Drosophila melanogaster beta-Man Beta-Mannosidase, isoform A

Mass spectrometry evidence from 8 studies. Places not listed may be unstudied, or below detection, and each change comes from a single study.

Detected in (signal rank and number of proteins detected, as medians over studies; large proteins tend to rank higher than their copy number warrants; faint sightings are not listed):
* head [#1700 of 5300 (3 studies, 790 to 3000)]
* prepupa [#2200 of 6900 (1 study)]
* larva [#2700 of 5100 (2 studies, 2500 to 2900)]
* S2R+ cells [#2600 of 4200 (1 study)]

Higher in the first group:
* fat body of third instar Drosophila melanogaster larvae | POLγ exonuclease-deficient mtDNA mutator vs tamas wild-type control | 2.5× (n=4)
* indirect flight muscles of adult Drosophila melanogaster | salm knockdown vs wild type | 2× (n=2)
* whole third instar Drosophila melanogaster larvae | POLγ exonuclease-deficient mtDNA mutator vs tamas wild-type control | 1.7× (n=4)

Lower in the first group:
* dissected guts of adult male Drosophila melanogaster | P. entomophila infection (6 h) vs uninfected | 2.1× (n=5)
* dissected guts of adult male Drosophila melanogaster | P. entomophila infection (16 h) vs uninfected | 3× (n=5)
* dissected guts of adult female Drosophila melanogaster | P. entomophila infection (16 h) vs uninfected | 4× (n=5)